## Seven days of 500 nM brequinar versus vehicle in human PaTu-8902 pancreatic cancer cells (rows 1–255 of 2551)

This comparison follows PaTu-8902 pancreatic ductal adenocarcinoma cells after a week of low-dose brequinar or DMSO. Brequinar is a dihydroorotate dehydrogenase inhibitor that starves cells of newly made pyrimidines. Prolonged pyrimidine depletion is known to slow ribosome production and can trigger innate immune and antigen-presentation programs.

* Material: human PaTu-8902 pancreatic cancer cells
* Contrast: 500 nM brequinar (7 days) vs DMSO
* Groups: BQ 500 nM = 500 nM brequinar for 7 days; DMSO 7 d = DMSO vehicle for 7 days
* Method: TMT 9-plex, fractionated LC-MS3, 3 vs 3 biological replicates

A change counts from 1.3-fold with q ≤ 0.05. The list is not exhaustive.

Of 6649 proteins tested, 1175 were higher and 1376 lower in “BQ 500 nM” than in “DMSO 7 d”.

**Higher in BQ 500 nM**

| gene | accession | name | fold |
| --- | --- | --- | --- |
| OAS2 | P29728 | 2'-5'-oligoadenylate synthase 2 | 11x |
| NMES1 | Q9C002 | Normal mucosa of esophagus-specific gene 1 protein | 8.3x |
| HLA-DRB1 | P01911 | HLA class II histocompatibility antigen, DRB1 beta chain | 8.3x |
| HLA-B | P01889 | HLA class I histocompatibility antigen, B alpha chain | 8x |
| SYTL5 | Q8TDW5 | Synaptotagmin-like protein 5 | 7.3x |
| HLA-DRA | P01903 | HLA class II histocompatibility antigen, DR alpha chain | 7.2x |
| MX2 | P20592 | Interferon-induced GTP-binding protein Mx2 | 7x |
| LGALS9C | Q6DKI2 | Galectin-9C | 6.8x |
| PTGES | O14684 | Prostaglandin E synthase | 6.5x |
| MX1 | P20591 | Interferon-induced GTP-binding protein Mx1 | 6.2x |
| CLIC5 | Q9NZA1 | Chloride intracellular channel protein 5 | 5.5x |
| HLA-F | P30511 | HLA class I histocompatibility antigen, alpha chain F | 5.2x |
| LGALS9 | O00182 | Galectin-9 | 5.2x |
| PROCR | Q9UNN8 | Endothelial protein C receptor | 4.9x |
| MUC13 | Q9H3R2 | Mucin-13 | 4.8x |
| MELTF | P08582 | Melanotransferrin | 4.7x |
| SLC2A3 | P11169 | Solute carrier family 2, facilitated glucose transporter member 3 | 4.7x |
| CHST4 | Q8NCG5 | Carbohydrate sulfotransferase 4 | 4.6x |
| DHRS9 | Q9BPW9 | Dehydrogenase/reductase SDR family member 9 | 4.4x |
| CD55 | P08174 | Complement decay-accelerating factor | 4.4x |
| NEURL3 | Q96EH8 | E3 ubiquitin-protein ligase NEURL3 | 4.2x |
| HLA-DQB1 | P01920 | HLA class II histocompatibility antigen, DQ beta 1 chain | 4.1x |
| TAP1 | Q03518 | Antigen peptide transporter 1 | 3.8x |
| COL12A1 | Q99715 | Collagen alpha-1(XII) chain | 3.7x |
| SAMD9 | Q5K651 | Sterile alpha motif domain-containing protein 9 | 3.6x |
| SHFL | Q9NUL5 | Shiftless antiviral inhibitor of ribosomal frameshifting protein | 3.6x |
| FA2H | Q7L5A8 | Fatty acid 2-hydroxylase | 3.6x |
| ICAM1 | P05362 | Intercellular adhesion molecule 1 | 3.5x |
| OASL | Q15646 | 2'-5'-oligoadenylate synthase-like protein | 3.5x |
| UNC5B | Q8IZJ1 | Netrin receptor UNC5B | 3.4x |
| APOL3 | O95236 | Apolipoprotein L3 | 3.4x |
| CD109 | Q6YHK3 | CD109 antigen | 3.4x |
| RAB27B | O00194 | Ras-related protein Rab-27B | 3.4x |
| ADAM28 | Q9UKQ2 | Disintegrin and metalloproteinase domain-containing protein 28 | 3.3x |
| TDRD7 | Q8NHU6 | Tudor domain-containing protein 7 | 3.3x |
| CTSV | O60911 | Cathepsin L2 | 3.3x |
| ISG15 | P05161 | Ubiquitin-like protein ISG15 | 3.2x |
| CHST3 | Q7LGC8 | Carbohydrate sulfotransferase 3 | 3.2x |
| ITGB8 | P26012 | Integrin beta-8 | 3.2x |
| LTBP3 | Q9NS15 | Latent-transforming growth factor beta-binding protein 3 | 3.2x |
| ARID3B | Q8IVW6 | AT-rich interactive domain-containing protein 3B | 3.1x |
| SAMHD1 | Q9Y3Z3 | Deoxynucleoside triphosphate triphosphohydrolase SAMHD1 | 3.1x |
| TAP2 | Q03519 | Antigen peptide transporter 2 | 3.1x |
| CMPK2 | Q5EBM0 | UMP-CMP kinase 2, mitochondrial | 3x |
| PLAUR | Q03405 | Urokinase plasminogen activator surface receptor | 3x |
| A2ML1 | A8K2U0 | Alpha-2-macroglobulin-like protein 1 | 2.9x |
| PSMB9 | P28065 | Proteasome subunit beta type-9 | 2.9x |
| FOSB | P53539 | Protein FosB | 2.9x |
| EPB41L1 | Q9H4G0 | Band 4.1-like protein 1 | 2.9x |
| LCN2 | P80188 | Neutrophil gelatinase-associated lipocalin | 2.8x |
| TXNIP | Q9H3M7 | Thioredoxin-interacting protein | 2.8x |
| SERPINE2 | P07093 | Glia-derived nexin | 2.8x |
| CSGALNACT2 | Q8N6G5 | Chondroitin sulfate N-acetylgalactosaminyltransferase 2 | 2.8x |
| SCEL | O95171 | Sciellin | 2.8x |
| SQOR | Q9Y6N5 | Sulfide:quinone oxidoreductase, mitochondrial | 2.8x |
| SLC25A35 | Q3KQZ1 | Solute carrier family 25 member 35 | 2.8x |
| RRN3 | Q9NYV6 | RNA polymerase I-specific transcription initiation factor RRN3 | 2.8x |
| PANX1 | Q96RD7 | Pannexin-1 | 2.8x |
| TSTD1 | Q8NFU3 | Thiosulfate:glutathione sulfurtransferase | 2.7x |
| LCP1 | P13796 | Plastin-2 | 2.7x |
| IFI35 | P80217 | Interferon-induced 35 kDa protein | 2.7x |
| PARP9 | Q8IXQ6 | Protein mono-ADP-ribosyltransferase PARP9 | 2.7x |
| DDX60 | Q8IY21 | Probable ATP-dependent RNA helicase DDX60 | 2.7x |
| MAN2B2 | Q9Y2E5 | Epididymis-specific alpha-mannosidase | 2.7x |
| AKAP12 | Q02952 | A-kinase anchor protein 12 | 2.7x |
| OAS3 | Q9Y6K5 | 2'-5'-oligoadenylate synthase 3 | 2.7x |
| PPP1R3F | Q6ZSY5 | Protein phosphatase 1 regulatory subunit 3F | 2.7x |
| SLC5A3 | P53794 | Sodium/myo-inositol cotransporter | 2.7x |
| P2RX4 | Q99571 | P2X purinoceptor 4 | 2.6x |
| TST | Q16762 | Thiosulfate sulfurtransferase | 2.6x |
| BHLHE41 | Q9C0J9 | Class E basic helix-loop-helix protein 41 | 2.6x |
| GATM | P50440 | Glycine amidinotransferase, mitochondrial | 2.6x |
| PRSS22 | Q9GZN4 | Brain-specific serine protease 4 | 2.6x |
| SP110 | Q9HB58 | Sp110 nuclear body protein | 2.5x |
| PLSCR1 | O15162 | Phospholipid scramblase 1 | 2.5x |
| CCBL1 | B7Z4W5 | B7Z4W5_HUMAN Cysteine conjugate-beta lyase cytoplasmic (Glutamine transaminase K, kyneurenine aminotransferase), isoform CRA_b | 2.5x |
| TMEM205 | Q6UW68 | Transmembrane protein 205 | 2.5x |
| SMPDL3B | Q92485 | Acid sphingomyelinase-like phosphodiesterase 3b | 2.5x |
| TAPBP | O15533 | Tapasin | 2.5x |
| NXN | Q6DKJ4 | Nucleoredoxin | 2.5x |
| AREG | P15514 | Amphiregulin | 2.5x |
| MRPS21 | P82921 | Small ribosomal subunit protein bS21m | 2.5x |
| ABCC5 | O15440 | ATP-binding cassette sub-family C member 5 | 2.5x |
| UPK2 | O00526 | Uroplakin-2 | 2.5x |
| VSIG10L | Q86VR7 | V-set and immunoglobulin domain-containing protein 10-like | 2.5x |
| APOBEC3B | Q9UH17 | DNA dC->dU-editing enzyme APOBEC-3B | 2.5x |
| GAA | P10253 | Lysosomal alpha-glucosidase | 2.5x |
| STBD1 | O95210 | Starch-binding domain-containing protein 1 | 2.5x |
| CEMIP2 | Q9UHN6 | Cell surface hyaluronidase CEMIP2 | 2.4x |
| RBPMS | Q93062 | RNA-binding protein with multiple splicing | 2.4x |
| IRF9 | Q00978 | Interferon regulatory factor 9 | 2.4x |
| NIPSNAP3A | Q9UFN0 | Protein NipSnap homolog 3A | 2.4x |
| JCAD | Q9P266 | Junctional cadherin 5-associated protein | 2.4x |
| B2M | P61769 | Beta-2-microglobulin | 2.4x |
| PPL | O60437 | Periplakin | 2.4x |
| ULBP2 | Q9BZM5 | UL16-binding protein 2 | 2.4x |
| EFNB2 | P52799 | Ephrin-B2 | 2.4x |
| PLEKHB1 | Q9UF11 | Pleckstrin homology domain-containing family B member 1 | 2.4x |
| ANXA9 | O76027 | Annexin A9 | 2.4x |
| HMGN4 | O00479 | High mobility group nucleosome-binding domain-containing protein 4 | 2.4x |
| APOBEC3F | Q8IUX4 | DNA dC->dU-editing enzyme APOBEC-3F | 2.4x |
| PC | P11498 | Pyruvate carboxylase, mitochondrial | 2.4x |
| SP100 | P23497 | Nuclear autoantigen Sp-100 | 2.4x |
| NMI | Q13287 | N-myc-interactor | 2.4x |
| ACOT2 | P49753 | Acyl-coenzyme A thioesterase 2, mitochondrial | 2.4x |
| ATP23 | Q9Y6H3 | Mitochondrial inner membrane protease ATP23 homolog | 2.3x |
| BSPRY | Q5W0U4 | B box and SPRY domain-containing protein | 2.3x |
| MAFF | Q9ULX9 | Transcription factor MafF | 2.3x |
| GRAMD2B | Q96HH9 | GRAM domain-containing protein 2B | 2.3x |
| SLC30A4 | O14863 | Probable proton-coupled zinc antiporter SLC30A4 | 2.3x |
| PNPLA8 | Q9NP80 | Calcium-independent phospholipase A2-gamma | 2.3x |
| PGAP1 | Q75T13 | GPI inositol-deacylase | 2.3x |
| AKAP5 | P24588 | A-kinase anchor protein 5 | 2.3x |
| CD44 | P16070 | CD44 antigen | 2.3x |
| NEU1 | Q99519 | Sialidase-1 | 2.3x |
| GK | P32189 | Glycerol kinase | 2.3x |
| MIX23 | Q4VC31 | Protein MIX23 | 2.3x |
| LYRM1 | O43325 | LYR motif-containing protein 1 | 2.3x |
| LCK | P06239 | Tyrosine-protein kinase Lck | 2.3x |
| CAPN5 | O15484 | Calpain-5 | 2.3x |
| GPRIN1 | Q7Z2K8 | G protein-regulated inducer of neurite outgrowth 1 | 2.3x |
| DCXR | Q7Z4W1 | L-xylulose reductase | 2.3x |
| RDH10 | Q8IZV5 | Retinol dehydrogenase 10 | 2.3x |
| COBL | O75128 | Protein cordon-bleu | 2.2x |
| MLYCD | O95822 | Malonyl-CoA decarboxylase, mitochondrial | 2.2x |
| GDPD3 | Q7L5L3 | Lysophospholipase D GDPD3 | 2.2x |
| CD274 | Q9NZQ7 | Programmed cell death 1 ligand 1 | 2.2x |
| IDH2 | P48735 | Isocitrate dehydrogenase [NADP], mitochondrial | 2.2x |

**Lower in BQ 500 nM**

| gene name | accession | description | fold |
| --- | --- | --- | --- |
| UTP14A | Q9BVJ6 | U3 small nucleolar RNA-associated protein 14 homolog A | 4.1x |
| EEF2K | O00418 | Eukaryotic elongation factor 2 kinase | 4x |
| FSAF1 | Q8NDD1 | 40S small subunit processome assembly factor 1 | 4x |
| SLX9 | Q9NSI2 | Ribosome biogenesis protein SLX9 homolog | 3.9x |
| NSA2 | O95478 | Ribosome biogenesis protein NSA2 homolog | 3.8x |
| TYMS | P04818 | Thymidylate synthase | 3.7x |
| ZCCHC9 | Q8N567 | Zinc finger CCHC domain-containing protein 9 | 3.7x |
| ASNS | P08243 | Asparagine synthetase [glutamine-hydrolyzing] | 3.6x |
| NOL6 | Q9H6R4 | Nucleolar protein 6 | 3.6x |
| RIOK2 | Q9BVS4 | Serine/threonine-protein kinase RIO2 | 3.5x |
| CCDC59 | Q9P031 | Thyroid transcription factor 1-associated protein 26 | 3.5x |
| ATAD2 | Q6PL18 | ATPase family AAA domain-containing protein 2 | 3.5x |
| SCD | O00767 | Stearoyl-CoA desaturase | 3.4x |
| PDCD11 | Q14690 | Protein RRP5 homolog | 3.3x |
| CALB1 | P05937 | Calbindin | 3.3x |
| RRP7A | Q9Y3A4 | Ribosomal RNA-processing protein 7 homolog A | 3.3x |
| RSL1D1 | O76021 | Ribosomal L1 domain-containing protein 1 | 3.3x |
| DDX52 | Q9Y2R4 | Probable ATP-dependent RNA helicase DDX52 | 3.2x |
| PNO1 | Q9NRX1 | RNA-binding protein PNO1 | 3.1x |
| ARPC3 | O15145 | Actin-related protein 2/3 complex subunit 3 | 3.1x |
| ARHGAP18 | Q8N392 | Rho GTPase-activating protein 18 | 3.1x |
| WDR46 | O15213 | WD repeat-containing protein 46 | 3x |
| SEC14L1 | Q92503 | SEC14-like protein 1 | 3x |
| TRPC4AP | Q8TEL6 | Short transient receptor potential channel 4-associated protein | 3x |
| UTP20 | O75691 | Small subunit processome component 20 homolog | 2.9x |
| SURF6 | O75683 | Surfeit locus protein 6 | 2.9x |
| H1-2 | P16403 | Histone H1.2 | 2.8x |
| TNS3 | Q68CZ2 | Tensin-3 | 2.8x |
| NUDCD3 | Q8IVD9 | NudC domain-containing protein 3 | 2.8x |
| AMPD2 | Q01433 | AMP deaminase 2 | 2.8x |
| POLR1B | Q9H9Y6 | DNA-directed RNA polymerase I subunit RPA2 | 2.8x |
| ZC3H3 | Q8IXZ2 | Zinc finger CCCH domain-containing protein 3 | 2.8x |
| RPL7L1 | Q6DKI1 | Ribosomal protein uL30-like | 2.7x |
| NACA | Q13765 | Nascent polypeptide-associated complex subunit alpha | 2.7x |
| BTF3 | P20290 | Transcription factor BTF3 | 2.7x |
| KLHDC4 | Q8TBB5 | Kelch domain-containing protein 4 | 2.7x |
| BMS1 | Q14692 | Ribosome biogenesis protein BMS1 homolog | 2.7x |
| FASN | P49327 | Fatty acid synthase | 2.6x |
| DPYD | Q12882 | Dihydropyrimidine dehydrogenase [NADP(+)] | 2.6x |
| CARD11 | Q9BXL7 | Caspase recruitment domain-containing protein 11 | 2.6x |
| BIN1 | O00499 | Myc box-dependent-interacting protein 1 | 2.6x |
| UTP18 | Q9Y5J1 | U3 small nucleolar RNA-associated protein 18 homolog | 2.6x |
| UTP11 | Q9Y3A2 | Probable U3 small nucleolar RNA-associated protein 11 | 2.6x |
| RCL1 | Q9Y2P8 | RNA 3'-terminal phosphate cyclase-like protein | 2.6x |
| UTP6 | Q9NYH9 | U3 small nucleolar RNA-associated protein 6 homolog | 2.5x |
| STXBP4 | Q6ZWJ1 | Syntaxin-binding protein 4 | 2.5x |
| DCAF13 | Q9NV06 | DDB1- and CUL4-associated factor 13 | 2.5x |
| GAS6 | Q14393 | Growth arrest-specific protein 6 | 2.5x |
| BYSL | Q13895 | Bystin | 2.5x |
| CRIP1 | P50238 | Cysteine-rich protein 1 | 2.5x |
| RABGGTB | P53611 | Geranylgeranyl transferase type-2 subunit beta | 2.4x |
| LCMT2 | O60294 | tRNA wybutosine-synthesizing protein 4 | 2.4x |
| CHKA | P35790 | Choline kinase alpha | 2.4x |
| FAR1 | Q8WVX9 | Fatty acyl-CoA reductase 1 | 2.4x |
| NOP9 | Q86U38 | Nucleolar protein 9 | 2.4x |
| NIFK | Q9BYG3 | MKI67 FHA domain-interacting nucleolar phosphoprotein | 2.4x |
| SLC35F3 | Q8IY50 | Solute carrier family 35 member F3 | 2.4x |
| DDX56 | Q9NY93 | Probable ATP-dependent RNA helicase DDX56 | 2.4x |
| NOL7 | Q9UMY1 | U3 small nucleolar RNA-associated protein NOL7 | 2.4x |
| YARS1 | P54577 | Tyrosine--tRNA ligase, cytoplasmic | 2.4x |
| RBM28 | Q9NW13 | RNA-binding protein 28 | 2.4x |
| LTV1 | Q96GA3 | Protein LTV1 homolog | 2.4x |
| RPF1 | Q9H9Y2 | Ribosome production factor 1 | 2.4x |
| SPOUT1 | Q5T280 | 28S rRNA (uridine-N(3))-methyltransferase | 2.3x |
| EEF2 | P13639 | Elongation factor 2 | 2.3x |
| RRM1 | P23921 | Ribonucleoside-diphosphate reductase large subunit | 2.3x |
| DNTTIP2 | Q5QJE6 | Deoxynucleotidyltransferase terminal-interacting protein 2 | 2.3x |
| DDX54 | Q8TDD1 | ATP-dependent RNA helicase DDX54 | 2.3x |
| HECTD1 | Q9ULT8 | E3 ubiquitin-protein ligase HECTD1 | 2.3x |
| EEF1A1 | P68104 | Elongation factor 1-alpha 1 | 2.3x |
| HSP90AB1 | P08238 | Heat shock protein HSP 90-beta | 2.3x |
| NOP53 | Q9NZM5 | Ribosome biogenesis protein NOP53 | 2.3x |
| DNAJC21 | Q5F1R6 | DnaJ homolog subfamily C member 21 | 2.3x |
| COL18A1 | P39060 | Collagen alpha-1(XVIII) chain | 2.3x |
| TMA7 | Q9Y2S6 | Translation machinery-associated protein 7 | 2.3x |
| ORC1 | Q13415 | Origin recognition complex subunit 1 | 2.3x |
| LRPAP1 | P30533 | Alpha-2-macroglobulin receptor-associated protein | 2.3x |
| THUMPD3 | Q9BV44 | tRNA (guanine(6)-N(2))-methyltransferase THUMP3 | 2.3x |
| ELP4 | Q96EB1 | Elongator complex protein 4 | 2.3x |
| RBM19 | Q9Y4C8 | Probable RNA-binding protein 19 | 2.3x |
| DDX49 | Q9Y6V7 | Probable ATP-dependent RNA helicase DDX49 | 2.2x |
| CCDC137 | Q6PK04 | Coiled-coil domain-containing protein 137 | 2.2x |
| HMGCS1 | Q01581 | Hydroxymethylglutaryl-CoA synthase, cytoplasmic | 2.2x |
| PYROXD1 | Q8WU10 | Pyridine nucleotide-disulfide oxidoreductase domain-containing protein 1 | 2.2x |
| NAA40 | Q86UY6 | N-alpha-acetyltransferase 40 | 2.2x |
| DBI | P07108 | Acyl-CoA-binding protein | 2.2x |
| POMP | Q9Y244 | Proteasome maturation protein | 2.2x |
| ECD | O95905 | Protein ecdysoneless homolog | 2.2x |
| DNAAF5 | Q86Y56 | Dynein axonemal assembly factor 5 | 2.2x |
| GYG1 | P46976 | Glycogenin-1 | 2.2x |
| PRKAG1 | P54619 | 5'-AMP-activated protein kinase subunit gamma-1 | 2.2x |
| CDC123 | O75794 | Translation initiation factor eIF2 assembly protein | 2.2x |
| TUBA1C | Q9BQE3 | Tubulin alpha-1C chain | 2.2x |
| NOM1 | Q5C9Z4 | Nucleolar MIF4G domain-containing protein 1 | 2.2x |
| UTP23 | Q9BRU9 | rRNA-processing protein UTP23 homolog | 2.2x |
| TUBB | P07437 | Tubulin beta chain | 2.2x |
| SMG9 | Q9H0W8 | Nonsense-mediated mRNA decay factor SMG9 | 2.2x |
| GPHN | Q9NQX3 | Gephyrin | 2.2x |
| UNK | Q9C0B0 | RING finger protein unkempt homolog | 2.2x |
| EIF4H | Q15056 | Eukaryotic translation initiation factor 4H | 2.2x |
| IMPDH2 | P12268 | Inosine-5'-monophosphate dehydrogenase 2 | 2.2x |
| PRMT3 | O60678 | Protein arginine N-methyltransferase 3 | 2.2x |
| DDX27 | Q96GQ7 | Probable ATP-dependent RNA helicase DDX27 | 2.2x |
| H1-5 | P16401 | Histone H1.5 | 2.2x |
| SMYD3 | Q9H7B4 | Histone-lysine N-methyltransferase SMYD3 | 2.2x |
| TCAF1 | Q9Y4C2 | TRPM8 channel-associated factor 1 | 2.2x |
| ABT1 | Q9ULW3 | Activator of basal transcription 1 | 2.1x |
| ANK3 | Q12955 | Ankyrin-3 | 2.1x |
| RRP12 | Q5JTH9 | RRP12-like protein | 2.1x |
| PKM | P14618 | Pyruvate kinase PKM | 2.1x |
| RAP1GDS1 | P52306 | Rap1 GTPase-GDP dissociation stimulator 1 | 2.1x |
| NAA50 | Q9GZZ1 | N-alpha-acetyltransferase 50 | 2.1x |
| IMPACT | Q9P2X3 | Protein IMPACT | 2.1x |
| PUM3 | Q15397 | Pumilio homolog 3 | 2.1x |
| TBCA | O75347 | Tubulin-specific chaperone A | 2.1x |
| H1-4 | P10412 | Histone H1.4 | 2.1x |
| CALB2 | P22676 | Calretinin | 2.1x |
| KLHDC3 | Q9BQ90 | Kelch domain-containing protein 3 | 2.1x |
| SYNJ2 | O15056 | Synaptojanin-2 | 2.1x |
| MGMT | P16455 | Methylated-DNA--protein-cysteine methyltransferase | 2.1x |
| COMMD8 | Q9NX08 | COMM domain-containing protein 8 | 2.1x |
| SH3GL1 | Q99961 | Endophilin-A2 | 2.1x |
| DDX24 | Q9GZR7 | ATP-dependent RNA helicase DDX24 | 2.1x |
| IMP4 | Q96G21 | U3 small nucleolar ribonucleoprotein protein IMP4 | 2.1x |
| PPAN | Q9NQ55 | Suppressor of SWI4 1 homolog | 2.1x |
| TCF25 | Q9BQ70 | Ribosome quality control complex subunit TCF25 | 2.1x |
| BABAM2 | Q9NXR7 | BRISC and BRCA1-A complex member 2 | 2.1x |

Interferon-stimulated proteins are prominent among the increases: OAS2 rises about eleven-fold, alongside MX1, MX2, SAMD9, SHFL, TAP1 and galectin-9. HLA class I and class II chains rise too. Decreases include pre-ribosome assembly factors, thymidylate synthase, asparagine synthetase and SCD. Slower growth of treated cells may contribute to some differences.